**Chlorocebus sabaeus NME2 – Nucleoside diphosphate kinase**

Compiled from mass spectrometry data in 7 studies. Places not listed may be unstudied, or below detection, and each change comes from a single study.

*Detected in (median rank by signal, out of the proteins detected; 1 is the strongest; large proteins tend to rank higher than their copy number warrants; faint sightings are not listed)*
- Vero E6 cells (Chlorocebus sabaeus with Severe acute respiratory syndrome coronavirus 2): #44 of 2900 (6 studies, 33 to 180)
- Vero E6 cells: #110 of 5100 (2 studies, 23 to 200)
- COS-7 cells: #380 of 7900 (1 study)